FKBP4 – peptidylprolyl isomerase, Sus scrofa

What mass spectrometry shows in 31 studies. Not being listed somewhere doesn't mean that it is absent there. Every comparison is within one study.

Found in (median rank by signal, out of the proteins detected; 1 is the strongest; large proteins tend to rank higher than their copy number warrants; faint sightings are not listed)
endometrium [rank 150 of 5100 (1 study)]
pancreatic ductal organoids [rank 250 of 8300 (1 study)]
sperm [rank 180 of 1800 (1 study)]
anterior pituitary cells [rank 380 of 6400 (1 study)]
peripheral blood mononuclear cells [rank 340 of 2800 (1 study)]
pancreas [rank 520 of 6500 (2 studies, 300 to 740)]
cerebral cortex [rank 450 of 4600 (1 study)]
jejunum [rank 460 of 3500 (1 study)]
jejunum (Sus scrofa domesticus with Porcine epidemic diarrhea virus) [rank 280 of 1300 (1 study)]
kidney [rank 500 of 3300 (1 study)]
lung lower lobe [rank 520 of 3200 (1 study)]
breast [rank 430 of 2200 (1 study)]
granulosa cells [rank 580 of 3700 (2 studies, 150 to 1000)]
lung upper lobe [rank 530 of 2900 (1 study)]
IPEC-J2 cells (Sus scrofa with Salmonella enterica) [rank 450 of 2100 (1 study)]
IPEC-J2 cells [rank 460 of 2000 (1 study)]
liver [rank 630 of 3700 (2 studies, 570 to 680)]
caudate nucleus [rank 740 of 5100 (1 study)]
left atrium [rank 750 of 5200 (1 study)]
right ventricle [rank 740 of 5000 (1 study)]
right atrium [rank 800 of 5200 (1 study)]
left ventricle [rank 800 of 5000 (1 study)]
ileum [rank 660 of 3300 (1 study)]
jejunum [rank 430 of 1300 (1 study)]
lung [rank 810 of 4200 (2 studies, 540 to 1100)]
cecum [rank 740 of 3500 (1 study)]
stomach pylorus [rank 690 of 3000 (1 study)]
airway leukocytes [rank 730 of 2400 (1 study)]
proximal colon [rank 900 of 3500 (1 study)]
lung [rank 820 of 2800 (2 studies, 400 to 1200)]
longissimus dorsi muscle [rank 1200 of 5100 (1 study)]
duodenum [rank 1100 of 3500 (1 study)]
heart left ventricle [rank 930 of 2400 (2 studies, 700 to 1200)]
stomach fundus [rank 960 of 2400 (1 study)]
fermented sausage (Sus scrofa with Lactococcus lactis) [rank 960 of 1900 (1 study)]
sperm [rank 930 of 1700 (1 study)]
heart [rank 860 of 1400 (1 study)]
distal colon [rank 1300 of 3200 (1 study)]
artery [rank 1100 of 2100 (1 study)]
skeletal muscle [rank 1500 of 3000 (1 study)]
heart [rank 1600 of 2400 (1 study)]

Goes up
PEDV infection vs uninfected control — jejunum of 7-day-old piglets — 1.6x (n=7)